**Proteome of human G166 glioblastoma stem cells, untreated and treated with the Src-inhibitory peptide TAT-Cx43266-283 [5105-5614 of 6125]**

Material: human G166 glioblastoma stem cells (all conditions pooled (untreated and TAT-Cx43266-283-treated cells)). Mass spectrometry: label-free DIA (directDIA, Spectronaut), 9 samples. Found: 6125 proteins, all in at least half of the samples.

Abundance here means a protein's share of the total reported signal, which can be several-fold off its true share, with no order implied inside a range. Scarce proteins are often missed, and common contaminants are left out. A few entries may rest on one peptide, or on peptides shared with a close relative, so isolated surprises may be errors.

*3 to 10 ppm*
symbol	protein
ABCC3	ATP-binding cassette sub-family C member 3
ACBD7	Acyl-CoA-binding domain-containing protein 7
ACP6	Lysophosphatidic acid phosphatase type 6
ACSF3	Malonate--CoA ligase ACSF3, mitochondrial
ADGRL3	Adhesion G protein-coupled receptor L3
AFF4	AF4/FMR2 family member 4
AGO3	Protein argonaute-3
AKAP7	A-kinase anchor protein 7 isoform gamma
ALG3	Dol-P-Man:Man(5)GlcNAc(2)-PP-Dol alpha-1,3-mannosyltransferase
ALKBH4	Alpha-ketoglutarate-dependent dioxygenase alkB homolog 4
AMBRA1	Activating molecule in BECN1-regulated autophagy protein 1
AMN1	Protein AMN1 homolog
ANAPC2	Anaphase-promoting complex subunit 2
ANK2	Ankyrin-2
ANKLE2	Ankyrin repeat and LEM domain-containing protein 2
ANKRD44	Serine/threonine-protein phosphatase 6 regulatory ankyrin repeat subunit B
ANKRD49	Ankyrin repeat domain-containing protein 49
ANKRD50	Ankyrin repeat domain-containing protein 50
ANO6	Anoctamin-6
AP5Z1	AP-5 complex subunit zeta-1
ARB2A	Cotranscriptional regulator ARB2A
ARHGAP23	Rho GTPase-activating protein 23
ARHGAP32	Rho GTPase-activating protein 32
ARHGEF11	Rho guanine nucleotide exchange factor 11
ARID4B	AT-rich interactive domain-containing protein 4B
ARID5B	AT-rich interactive domain-containing protein 5B
ARL15	ADP-ribosylation factor-like protein 15
ARL6IP4	ADP-ribosylation factor-like protein 6-interacting protein 4
ASB1	Ankyrin repeat and SOCS box protein 1
ASCC2	Activating signal cointegrator 1 complex subunit 2
ASRGL1	Isoaspartyl peptidase/L-asparaginase
ATAD3C	ATPase family AAA domain-containing protein 3C
ATG2B	Autophagy-related protein 2 homolog B
ATM	Serine-protein kinase ATM
AUP1	Lipid droplet-regulating VLDL assembly factor AUP1
BABAM1	BRISC and BRCA1-A complex member 1
BBS7	BBSome complex member BBS7
BCAS3	BCAS3 microtubule associated cell migration factor
BCLAF1	Bcl-2-associated transcription factor 1
BCOR	BCL-6 corepressor
BECN1	Beclin-1
BIRC2	Baculoviral IAP repeat-containing protein 2
BMAL1	Basic helix-loop-helix ARNT-like protein 1
BMP2K	BMP-2-inducible protein kinase
BOD1L1	Biorientation of chromosomes in cell division protein 1-like 1
BPTF	Nucleosome-remodeling factor subunit BPTF
BRD7	Bromodomain-containing protein 7
BTBD1	BTB/POZ domain-containing protein 1
C14orf119	Uncharacterized protein C14orf119
C19orf47	Uncharacterized protein C19orf47
C3orf38	Uncharacterized protein C3orf38
C5orf24	UPF0461 protein C5orf24
C6orf136	Uncharacterized protein C6orf136
CABIN1	Calcineurin-binding protein cabin-1
CALCOCO1	Calcium-binding and coiled-coil domain-containing protein 1
CASTOR2	Cytosolic arginine sensor for mTORC1 subunit 2
CBLL1	E3 ubiquitin-protein ligase Hakai
CCDC127	Coiled-coil domain-containing protein 127
CCDC85C	Coiled-coil domain-containing protein 85C
CCNC	Cyclin-C
CCNT1	Cyclin-T1
CCNY	Cyclin-Y
CDC37L1	Hsp90 co-chaperone Cdc37-like 1
CDC7	Cell division cycle 7-related protein kinase
CDCA3	Cell division cycle-associated protein 3
CDK17	Cyclin-dependent kinase 17
CDK5RAP2	CDK5 regulatory subunit-associated protein 2
CDKN1B	Cyclin-dependent kinase inhibitor 1B
CDKN2C	Cyclin-dependent kinase 4 inhibitor C
CEP350	Centrosome-associated protein 350
CHAC2	Glutathione-specific gamma-glutamylcyclotransferase 2
CHKA	Choline kinase alpha
CHML	Rab proteins geranylgeranyltransferase component A 2
CHTF18	Chromosome transmission fidelity protein 18 homolog
CKAP2	Cytoskeleton-associated protein 2
CKAP2L	Cytoskeleton-associated protein 2-like
CLASP1	CLIP-associating protein 1
CLASRP	CLK4-associating serine/arginine rich protein
CLIC6/CLIC5	Chloride intracellular channel protein 6
CLK3	Dual specificity protein kinase CLK3
CLK4	Dual specificity protein kinase CLK4
CLYBL	Citramalyl-CoA lyase, mitochondrial
COG3	Conserved oligomeric Golgi complex subunit 3
COL18A1	Collagen alpha-1(XVIII) chain
COL4A2	Collagen alpha-2(IV) chain
COMMD1	COMM domain-containing protein 1
CPNE2	Copine-2
CPPED1	Serine/threonine-protein phosphatase CPPED1
CRTC2	CREB-regulated transcription coactivator 2
CRYZL1	Quinone oxidoreductase-like protein 1
CSNK1G2/CSNK1G3	Casein kinase I isoform gamma-2
CTSS	Cathepsin S
CWC25	Pre-mRNA-splicing factor CWC25 homolog
CYFIP2	Cytoplasmic FMR1-interacting protein 2
CYP4V2	Cytochrome P450 4V2
D2HGDH	D-2-hydroxyglutarate dehydrogenase, mitochondrial
DCP2	m7GpppN-mRNA hydrolase
DDX19A	ATP-dependent RNA helicase DDX19A
DENND2A	DENN domain-containing protein 2A
DENND5A	DENN domain-containing protein 5A
DHRS13	Dehydrogenase/reductase SDR family member 13
DHX35	Probable ATP-dependent RNA helicase DHX35
DICER1	Endoribonuclease Dicer
DLG1	Disks large homolog 1
DNAJC17	DnaJ homolog subfamily C member 17
DPY19L3	Protein C-mannosyl-transferase DPY19L3
DPYSL2	Dihydropyrimidinase-related protein 2
DTL	Denticleless protein homolog
DUSP11	RNA/RNP complex-1-interacting phosphatase
DVL3	Segment polarity protein dishevelled homolog DVL-3
DYNC2LI1	Cytoplasmic dynein 2 light intermediate chain 1
DZIP3	E3 ubiquitin-protein ligase DZIP3
E2F3	Transcription factor E2F3
ECD	Protein ecdysoneless homolog
ECI1	Enoyl-CoA delta isomerase 1, mitochondrial
EHHADH	Peroxisomal bifunctional enzyme
EI24	Etoposide-induced protein 2.4 homolog
ENGASE	Cytosolic endo-beta-N-acetylglucosaminidase
ENPP1	Ectonucleotide pyrophosphatase/phosphodiesterase family member 1
ENTPD3	Ectonucleoside triphosphate diphosphohydrolase 3
ENTPD4	Ectonucleoside triphosphate diphosphohydrolase 4
ENTPD6	Ectonucleoside triphosphate diphosphohydrolase 6
EPM2A	Laforin, isoform 9
ERCC5	DNA excision repair protein ERCC-5
ESCO2	N-acetyltransferase ESCO2
EVI5L	EVI5-like protein
EXOG	Nuclease EXOG, mitochondrial
FAM118A	Protein FAM118A
FAM200C	Protein FAM200C
FAM210B	Protein FAM210B, mitochondrial
FAM98C	Protein FAM98C
FANCA	Fanconi anemia group A protein
FANCG	Fanconi anemia group G protein
FANCI	Fanconi anemia group I protein
FARP1	FERM, ARHGEF and pleckstrin domain-containing protein 1
FAS	Tumor necrosis factor receptor superfamily member 6
FBXO3	F-box only protein 3
FBXO44	F-box only protein 44
FCGRT	IgG receptor FcRn large subunit p51
FGFR1OP2	FGFR1 oncogene partner 2
FHOD1	FH1/FH2 domain-containing protein 1
FKRP	Ribitol 5-phosphate transferase FKRP
FNDC3B	Fibronectin type III domain-containing protein 3B
FOXO3	Forkhead box protein O3
FSD1	Fibronectin type III and SPRY domain-containing protein 1
FYN	Tyrosine-protein kinase Fyn
GATAD1	GATA zinc finger domain-containing protein 1
GCC2	GRIP and coiled-coil domain-containing protein 2
GNB5	Guanine nucleotide-binding protein subunit beta-5
GNPAT	Dihydroxyacetone phosphate acyltransferase
GOLPH3L	Golgi phosphoprotein 3-like
GOSR2	Golgi SNAP receptor complex member 2
GPC6	Glypican-6
GRAMD1A	Protein Aster-A
GRSF1	G-rich sequence factor 1
GTF2H1	General transcription factor IIH subunit 1
HABP4	Intracellular hyaluronan-binding protein 4
HARS2	Histidine--tRNA ligase, mitochondrial
HAUS1	HAUS augmin-like complex subunit 1
HAUS7	HAUS augmin-like complex subunit 7
HDAC4	Histone deacetylase 4
HDAC7	Histone deacetylase 7
HDGFL2	Hepatoma-derived growth factor-related protein 2
HDHD2	Haloacid dehalogenase-like hydrolase domain-containing protein 2
HEATR6	HEAT repeat-containing protein 6
HELZ2	3'-5' exoribonuclease HELZ2
HEMK2	Methyltransferase HEMK2
HFE	Hereditary hemochromatosis protein
HIP1	Huntingtin-interacting protein 1
HIP1R	Huntingtin-interacting protein 1-related protein
HMGN1	Non-histone chromosomal protein HMG-14
HMGN2	Non-histone chromosomal protein HMG-17
HMGXB4	HMG domain-containing protein 4
HOMER2	Homer protein homolog 2
HSCB	Iron-sulfur cluster co-chaperone protein HscB
HSP90AA5P	Putative heat shock protein HSP 90-alpha A5
IDI1	Isopentenyl-diphosphate Delta-isomerase 1
IFT122	Intraflagellar transport protein 122 homolog
IFT74	Intraflagellar transport protein 74 homolog
IP6K1	Inositol hexakisphosphate kinase 1
IQSEC2	IQ motif and SEC7 domain-containing protein 2
IRAK2	Interleukin-1 receptor-associated kinase-like 2
ITGB3BP	Centromere protein R
ITPR2	Inositol 1,4,5-trisphosphate-gated calcium channel ITPR2
JADE1	Protein Jade-1
JAG1	Protein jagged-1
KANK1	KN motif and ankyrin repeat domain-containing protein 1
KCTD3	BTB/POZ domain-containing protein KCTD3
KDELR1	ER lumen protein-retaining receptor 1
KHDC4	KH homology domain-containing protein 4
KIAA1191	Putative monooxygenase p33MONOX
KIAA1671	Uncharacterized protein KIAA1671
KIF18B	Kinesin-like protein KIF18B
KIF1B	Kinesin-like protein KIF1B
KIF1C	Kinesin-like protein KIF1C
KIF3B	Kinesin-like protein KIF3B
KIF5C	Kinesin heavy chain isoform 5C
KIFAP3	Kinesin-associated protein 3
KIRREL1	Kin of IRRE-like protein 1
KLHL22	Kelch-like protein 22
KLHL5	Kelch-like protein 5
KNL1	Outer kinetochore KNL1 complex subunit KNL1
KNOP1	Lysine-rich nucleolar protein 1
KNSTRN	Small kinetochore-associated protein
KRIT1	Krev interaction trapped protein 1
KSR1	Kinase suppressor of Ras 1
LMO7	LIM domain only protein 7
LPAR2	Lysophosphatidic acid receptor 2
LRIF1	Ligand-dependent nuclear receptor-interacting factor 1
LRIG1	Leucine-rich repeats and immunoglobulin-like domains protein 1
LRRC14	Leucine-rich repeat-containing protein 14
LRRC20	Leucine-rich repeat-containing protein 20
LRRC8C	Volume-regulated anion channel subunit LRRC8C
LTBP3	Latent-transforming growth factor beta-binding protein 3
MAD2L2	Mitotic spindle assembly checkpoint protein MAD2B
MAFF	Transcription factor MafF
MAFG	Transcription factor MafG
MANBA	Beta-mannosidase
MAP3K4	Mitogen-activated protein kinase kinase kinase 4
MAP9	Microtubule-associated protein 9
MAPKAPK2	MAP kinase-activated protein kinase 2
MARK2	Serine/threonine-protein kinase MARK2
MAU2	MAU2 chromatid cohesion factor homolog
MBD1	Methyl-CpG-binding domain protein 1
MBD4	Methyl-CpG-binding domain protein 4
MBOAT7	Membrane-bound acylglycerophosphatidylinositol O-acyltransferase MBOAT7
MCFD2	Multiple coagulation factor deficiency protein 2
MED23	Mediator of RNA polymerase II transcription subunit 23
MED27	Mediator of RNA polymerase II transcription subunit 27
MEF2D	Myocyte-specific enhancer factor 2D
MEMO1	Protein MEMO1
MEN1	Menin
MET	Hepatocyte growth factor receptor
METTL17	Ribosome assembly protein METTL17, mitochondrial
METTL5	rRNA N(6)-adenosine-methyltransferase METTL5
MINK1	Misshapen-like kinase 1
MNAT1	CDK-activating kinase assembly factor MAT1
MOCOS	Molybdenum cofactor sulfurase
MOCS3	Adenylyltransferase and sulfurtransferase MOCS3
MORC3	MORC family CW-type zinc finger protein 3
MRPL33	Large ribosomal subunit protein bL33m
MRPS10	Small ribosomal subunit protein uS10m
MTA3	Metastasis-associated protein MTA3
MTMR10	Myotubularin-related protein 10
MTMR12	Myotubularin-related protein 12
MTMR9	Myotubularin-related protein 9
MUL1	Mitochondrial ubiquitin ligase activator of NFKB 1
MYO5C	Unconventional myosin-Vc
NAAA	N-acylethanolamine-hydrolyzing acid amidase
NAF1	H/ACA ribonucleoprotein complex non-core subunit NAF1
NAPG	Gamma-soluble NSF attachment protein
NBR1	Next to BRCA1 gene 1 protein
NDFIP1	NEDD4 family-interacting protein 1
NDOR1	NADPH-dependent diflavin oxidoreductase 1
NDRG3	Protein NDRG3
NDUFA1	NADH dehydrogenase [ubiquinone] 1 alpha subcomplex subunit 1
NDUFAF1	Complex I intermediate-associated protein 30, mitochondrial
NEK4	Serine/threonine-protein kinase Nek4
NEPRO	Nucleolus and neural progenitor protein
NFAT5	Nuclear factor of activated T-cells 5
NFX1	Transcriptional repressor NF-X1
NHEJ1	Non-homologous end-joining factor 1
NIPA1	Magnesium transporter NIPA1
NIPSNAP3A	Protein NipSnap homolog 3A
NKIRAS1	NF-kappa-B inhibitor-interacting Ras-like protein 1
NKTR	NK-tumor recognition protein
NLRX1	NLR family member X1
NMT1	Glycylpeptide N-tetradecanoyltransferase 1
NOM1	Nucleolar MIF4G domain-containing protein 1
NOS1AP	Carboxyl-terminal PDZ ligand of neuronal nitric oxide synthase protein
NR2F1/NR2F2	COUP transcription factor 1
NR2F6	Nuclear receptor subfamily 2 group F member 6
NSL1	Kinetochore-associated protein NSL1 homolog
NSMCE3	Non-structural maintenance of chromosomes element 3 homolog
NSRP1	Nuclear speckle splicing regulatory protein 1
NSUN5	28S rRNA (cytosine-C(5))-methyltransferase
NT5C2	Cytosolic purine 5'-nucleotidase
NTAQ1	Protein N-terminal glutamine amidohydrolase
NUCKS1	Nuclear ubiquitous casein and cyclin-dependent kinase substrate 1
NUDT15	Nucleotide triphosphate diphosphatase NUDT15
NUDT6	Nucleoside diphosphate-linked moiety X motif 6
NUF2	Kinetochore protein Nuf2
NUP214	Nuclear pore complex protein Nup214
NUP42	Nucleoporin NUP42
OCLN	Occludin
OPA1	Dynamin-like GTPase OPA1, mitochondrial
OPHN1	Oligophrenin-1
OR5AC2	Olfactory receptor 5AC2
OSTC	Oligosaccharyltransferase complex subunit OSTC
OXLD1	Oxidoreductase-like domain-containing protein 1
P2RX4	P2X purinoceptor 4
P3H3	Prolyl 3-hydroxylase 3
PACC1	Proton-activated chloride channel
PACS1	Phosphofurin acidic cluster sorting protein 1
PAK4	Serine/threonine-protein kinase PAK 4
PALLD	Palladin
PAN2	PAN2-PAN3 deadenylation complex catalytic subunit PAN2
PANX1	Pannexin-1
PAQR4	Progestin and adipoQ receptor family member 4
PARN	Poly(A)-specific ribonuclease PARN
PDCL	Phosducin-like protein
PDE5A	cGMP-specific 3',5'-cyclic phosphodiesterase
PDLIM2	PDZ and LIM domain protein 2
PEAK1	Inactive tyrosine-protein kinase PEAK1
PHF14	PHD finger protein 14
PHKA2	Phosphorylase b kinase regulatory subunit alpha, liver isoform
PIGX	GPI alpha-1,4-mannosyltransferase I, stabilizing subunit
PIMREG	Protein PIMREG
PITX1	Pituitary homeobox 1
PJA2	E3 ubiquitin-protein ligase Praja-2
PKP4	Plakophilin-4
PLA2G4B/JMJD7	Cytosolic phospholipase A2 beta
PLD1	Phospholipase D1
PLEKHF2	Pleckstrin homology domain-containing family F member 2
PMS2	Mismatch repair endonuclease PMS2
POLR3B	DNA-directed RNA polymerase III subunit RPC2
POLR3E	DNA-directed RNA polymerase III subunit RPC5
POLR3G	DNA-directed RNA polymerase III subunit RPC7
POMT2	Protein O-mannosyl-transferase 2
PPAN	Suppressor of SWI4 1 homolog
PPFIA2	Liprin-alpha-2
PPP1R12C	Protein phosphatase 1 regulatory subunit 12C
PPP1R37	Protein phosphatase 1 regulatory subunit 37
PRDM10	PR domain zinc finger protein 10
PRKRIP1	PRKR-interacting protein 1
PRMT9	Protein arginine N-methyltransferase 9
PRORP	Mitochondrial ribonuclease P catalytic subunit
PRUNE1	Exopolyphosphatase PRUNE1
PSMD13	26S proteasome non-ATPase regulatory subunit 13
PSME1	Proteasome activator complex subunit 1
PSTPIP2	Proline-serine-threonine phosphatase-interacting protein 2
PTPN2	Tyrosine-protein phosphatase non-receptor type 2
PTPRA	Receptor-type tyrosine-protein phosphatase alpha
PTPRD/PTPRS	Receptor-type tyrosine-protein phosphatase delta
PTPRE	Receptor-type tyrosine-protein phosphatase epsilon
PTS	6-pyruvoyl tetrahydrobiopterin synthase
PXK	PX domain-containing protein kinase-like protein
PYCARD	Apoptosis-associated speck-like protein containing a CARD
RALGAPB	Ral GTPase-activating protein subunit beta
RANBP3	Ran-binding protein 3
RAPGEF2	Rap guanine nucleotide exchange factor 2
RASSF7	Ras association domain-containing protein 7
RBBP6	E3 ubiquitin-protein ligase RBBP6
RBM45	RNA-binding protein 45
RBMS2	RNA-binding motif, single-stranded-interacting protein 2
RCN3	Reticulocalbin-3
REPIN1	DNA-binding protein REPIN1
RFC3	Replication factor C subunit 3
RFK	Riboflavin kinase
RFX5	DNA-binding protein RFX5
RFX7	DNA-binding protein RFX7
RGPD5	RANBP2-like and GRIP domain-containing protein 5/6
RLIG1	RNA ligase 1
RLIM	E3 ubiquitin-protein ligase RLIM
RNF168	E3 ubiquitin-protein ligase RNF168
RNF185	E3 ubiquitin-protein ligase RNF185
RNFT1	E3 ubiquitin-protein ligase RNFT1
RP9	Retinitis pigmentosa 9 protein
RPN2	Dolichyl-diphosphooligosaccharide--protein glycosyltransferase subunit 2
RPP14	Ribonuclease P protein subunit p14
RPS6KA4	Ribosomal protein S6 kinase alpha-4
RRAD	GTP-binding protein RAD
RRN3	RNA polymerase I-specific transcription initiation factor RRN3
RWDD1	RWD domain-containing protein 1
S1PR2	Sphingosine 1-phosphate receptor 2
SAC3D1	SAC3 domain-containing protein 1
SAMD4B	Protein Smaug homolog 2
SAV1	Protein salvador homolog 1
SDAD1	Protein SDA1 homolog
SDE2	Splicing regulator SDE2
SDR39U1	Epimerase family protein SDR39U1
SEC14L1	SEC14-like protein 1
SELENBP1	Methanethiol oxidase
SELENOS	Selenoprotein S
SENP2	Sentrin-specific protease 2
SEPSECS	O-phosphoseryl-tRNA(Sec) selenium transferase
SERPINE1	Plasminogen activator inhibitor 1
SETMAR	Histone-lysine N-methyltransferase SETMAR
SHKBP1	SH3KBP1-binding protein 1
SIN3B	Paired amphipathic helix protein Sin3b
SIRT2	NAD-dependent protein deacetylase sirtuin-2
SIRT6	NAD-dependent protein deacylase sirtuin-6
SKA1	SKA complex subunit 1
SLAIN1	SLAIN motif-containing protein 1
SLC25A38	Mitochondrial glycine transporter
SLC26A6	Solute carrier family 26 member 6
SLC35B4	Nucleotide sugar transporter SLC35B4
SLC35D1	Nucleotide sugar transporter SLC35D1
SLC38A5	Sodium-coupled neutral amino acid transporter 5
SLC39A14	Metal cation symporter ZIP14
SLC39A7	Zinc transporter SLC39A7
SLC7A6	Y+L amino acid transporter 2
SLC9A7	Sodium/hydrogen exchanger 7
SLCO3A1	Solute carrier organic anion transporter family member 3A1
SMARCB1	SWI/SNF-related matrix-associated actin-dependent regulator of chromatin subfamily B member 1
SMG7	Nonsense-mediated mRNA decay factor SMG7
SNIP1	Smad nuclear-interacting protein 1
SNUPN	Snurportin-1
SNX17	Sorting nexin-17
SP1	Transcription factor Sp1
SPAG1	Sperm-associated antigen 1
SPANXD/SPANXB1/SPANXA1/…	Sperm protein associated with the nucleus on the X chromosome D
SPC24	Kinetochore protein Spc24
SPEN	Msx2-interacting protein
SPG7	Mitochondrial inner membrane m-AAA protease component paraplegin
SPHK2	Sphingosine kinase 2
SPIN4	Spindlin-4
SPINT1	Kunitz-type protease inhibitor 1
SPIRE1	Protein spire homolog 1
SPOP	Speckle-type POZ protein
SPP1	Osteopontin
SRFBP1	Serum response factor-binding protein 1
SRSF8	Serine/arginine-rich splicing factor 8
STMN1	Stathmin
STON1	Stonin-1
STON2	Stonin-2
STX2	Syntaxin-2
SUCO	SUN domain-containing ossification factor
SYDE1	Rho GTPase-activating protein SYDE1
SYNGR3	Synaptogyrin-3
SYTL4	Synaptotagmin-like protein 4
TAF1	Transcription initiation factor TFIID subunit 1
TAF5	Transcription initiation factor TFIID subunit 5
TAF6L	TAF6-like RNA polymerase II p300/CBP-associated factor-associated factor 65 kDa subunit 6L
TAFAZZIN	Tafazzin
TBC1D1	TBC1 domain family member 1
TBC1D22A	TBC1 domain family member 22A
TCF19	Transcription factor 19
TECPR2	Tectonin beta-propeller repeat-containing protein 2
TEFM	Transcription elongation factor, mitochondrial
TERF2	Telomeric repeat-binding factor 2
TGM2	Protein-glutamine gamma-glutamyltransferase 2
THADA	tRNA (32-2'-O)-methyltransferase regulator THADA
TK2	Thymidine kinase 2, mitochondrial
TMCO3	Transmembrane and coiled-coil domain-containing protein 3
TMEM102	Transmembrane protein 102
TMEM138	Transmembrane protein 138
TMEM154	Transmembrane protein 154
TMEM30A	Cell cycle control protein 50A
TMEM50B	Transmembrane protein 50B
TMEM59	Transmembrane protein 59
TNFAIP8	Tumor necrosis factor alpha-induced protein 8
TNRC6B	Trinucleotide repeat-containing gene 6B protein
TNS3	Tensin-3
TOM1L1	TOM1-like protein 1
TOR4A	Torsin-4A
TP73	Tumor protein p73
TRA2A	Transformer-2 protein homolog alpha
TRAF4	TNF receptor-associated factor 4
TRIM27	Zinc finger protein RFP
TRIM33	E3 ubiquitin-protein ligase TRIM33
TRIM36	E3 ubiquitin-protein ligase TRIM36
TRIOBP	TRIO and F-actin-binding protein
TRIP12	E3 ubiquitin-protein ligase TRIP12
TRMT11	tRNA (guanine(10)-N(2))-methyltransferase TRMT11
TRMT2B	tRNA (uracil-5-)-methyltransferase homolog B
TSPAN31	Tetraspanin-31
TTC13	Tetratricopeptide repeat protein 13
TTC28	Tetratricopeptide repeat protein 28
TTC5	Tetratricopeptide repeat protein 5
TUBA8	Tubulin alpha-8 chain
TUFT1	Tuftelin
TYW1	S-adenosyl-L-methionine-dependent tRNA 4-demethylwyosine synthase TYW1
UAP1	UDP-N-acetylhexosamine pyrophosphorylase
UBAP2L	Ubiquitin-associated protein 2-like
UBE2F	NEDD8-conjugating enzyme UBE2F
UIMC1	BRCA1-A complex subunit RAP80
UNC13B	Protein unc-13 homolog B
USF2	Upstream stimulatory factor 2
USP13	Ubiquitin carboxyl-terminal hydrolase 13
USP32	Ubiquitin carboxyl-terminal hydrolase 32
USP33	Ubiquitin carboxyl-terminal hydrolase 33
USP36	Ubiquitin carboxyl-terminal hydrolase 36
USP8	Ubiquitin carboxyl-terminal hydrolase 8
UTP25	U3 small nucleolar RNA-associated protein 25 homolog
UTY/KDM6A	Histone demethylase UTY
VAV2	Guanine nucleotide exchange factor VAV2
VCAN	Versican core protein
VEZT	Vezatin
VIRMA	Protein virilizer homolog
VPS37A	Vacuolar protein sorting-associated protein 37A
VPS53	Vacuolar protein sorting-associated protein 53 homolog
WASH6P	WAS protein family homolog 6
WDFY3	WD repeat and FYVE domain-containing protein 3
WDR35	WD repeat-containing protein 35
WDR47	WD repeat-containing protein 47
WDSUB1	WD repeat, SAM and U-box domain-containing protein 1
WLS	Protein wntless homolog
XPC	DNA repair protein complementing XP-C cells
XRCC3	DNA repair protein XRCC3
YEATS2	YEATS domain-containing protein 2
YJU2	Splicing factor YJU2
ZBTB33	Transcriptional regulator Kaiso
ZBTB38	Zinc finger and BTB domain-containing protein 38
ZC3H13	Zinc finger CCCH domain-containing protein 13
ZDHHC3	Palmitoyltransferase ZDHHC3
ZFC3H1	Zinc finger C3H1 domain-containing protein
ZFYVE16	Zinc finger FYVE domain-containing protein 16
ZKSCAN8	Zinc finger protein with KRAB and SCAN domains 8
ZMIZ2	Zinc finger MIZ domain-containing protein 2
ZMYM2	Zinc finger MYM-type protein 2
ZNF143	Zinc finger protein 143
ZNF217	Zinc finger protein 217
ZNF24	Zinc finger protein 24
ZNF318	Zinc finger protein 318
ZNF512	Zinc finger protein 512
ZNF622	Cytoplasmic 60S subunit biogenesis factor ZNF622
ZNF664	Zinc finger protein 664
ZNRF1	E3 ubiquitin-protein ligase ZNRF1
ZSCAN18	Zinc finger and SCAN domain-containing protein 18